Drosophila melanogaster CG6370, Dolichyl-diphosphooligosaccharide--protein glycosyltransferase subunit 2

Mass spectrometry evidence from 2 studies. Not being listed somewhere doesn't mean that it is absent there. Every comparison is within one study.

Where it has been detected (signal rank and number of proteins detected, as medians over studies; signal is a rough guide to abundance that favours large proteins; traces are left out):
male accessory gland [#43 of 1500 (1 study)]
female reproductive tract [#560 of 1700 (1 study)]
whole body [#760 of 3100 (1 study)]